**TG 18:1_18:2_22:1**

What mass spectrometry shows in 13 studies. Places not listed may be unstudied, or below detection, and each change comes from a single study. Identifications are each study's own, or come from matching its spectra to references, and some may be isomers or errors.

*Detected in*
  blood plasma (Mus musculus) | 2 studies
  liver (Mus musculus) | 2 studies
  blood plasma (Homo sapiens) | 1 study
  bone (Homo sapiens) | 1 study
  white adipose tissue (Homo sapiens) | 1 study
  ear skin (Mus musculus) | 1 study
  inguinal adipose tissue (Mus musculus) | 1 study
  perigonadal adipose tissue (Mus musculus) | 1 study
  heart (Mus musculus) | 1 study
  liver tumor (Mus musculus) | 1 study
  mPDAC1 cells (Mus musculus) | 1 study
  pancreatic cancer cells (Mus musculus) | 1 study
  bone marrow-derived macrophages (Mus musculus) | 1 study
  perigonadal white adipose tissue (Mus musculus) | 1 study

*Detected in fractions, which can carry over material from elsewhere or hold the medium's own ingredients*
  heart, mitochondria (Mus musculus) | 1 study
  skeletal muscle, mitochondria (Mus musculus) | 1 study

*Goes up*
  LPS plus IFNγ vs untreated — bone marrow-derived macrophages from mice — 3.2x (n=4)
  hepatocyte-specific Fitm2 knockout vs floxed control — liver of chow-fed mice — 2x (n=5)

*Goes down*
  high-fat diet for 10 weeks vs chow diet, both in adult mice — blood plasma of male C57BL/6 mice — 2.9x (n=10)
  Spade vs wild type at 10 weeks — ear skin of mice at 10 weeks of age — 7.2x (n=3)
  lipid-depleted vs lipid-replete serum, in RPMI — KrasG12D; Trp53-null mouse pancreatic ductal adenocarcinoma cells (mPDAC1) cultured in RPMI-1640 — 2.5x (n=3)
  lipid-depleted vs lipid-replete serum, in TIFM — KrasG12D; Trp53-null mouse pancreatic ductal adenocarcinoma cells (mPDAC1) cultured in TIFM — 6.6x (n=3)
  lipid-depleted vs lipid-replete serum, in TIFM + arginine — KrasG12D; Trp53-null mouse pancreatic ductal adenocarcinoma cells (mPDAC1) cultured in TIFM supplemented with 1.149 mM arginine — 1.9x (n=3)
  arginine supplementation (1.149 mM) vs none, in TIFM with lipid-replete serum — KrasG12D; Trp53-null mouse pancreatic ductal adenocarcinoma cells (mPDAC1) cultured in TIFM supplemented with 1.149 mM arginine vs KrasG12D; Trp53-null mouse pancreatic ductal adenocarcinoma cells (mPDAC1) cultured in TIFM — 2.6x (n=3)